Title: WIPI2 WD repeat domain phosphoinositide-interacting protein 2 in Sus scrofa

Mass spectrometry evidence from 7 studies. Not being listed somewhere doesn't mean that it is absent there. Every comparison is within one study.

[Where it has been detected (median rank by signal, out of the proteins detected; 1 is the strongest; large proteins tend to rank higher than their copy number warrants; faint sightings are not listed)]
caudate nucleus [#1800 of 5100 (1 study)]
longissimus dorsi muscle [#2400 of 5100 (1 study)]
lung [#2700 of 6100 (1 study)]
cerebral cortex [#2500 of 4600 (1 study)]
pituitary gland [#3000 of 6400 (1 study)]
liver [#3600 of 5600 (1 study)]
pancreas [#4400 of 6900 (1 study)]
pancreatic ductal organoids [#5600 of 8300 (1 study)]

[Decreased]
6 months vs 0 months old, large-body Lijiang pigs, in longissimus dorsi muscle of large-body Lijiang pigs: 1.8x (n=3)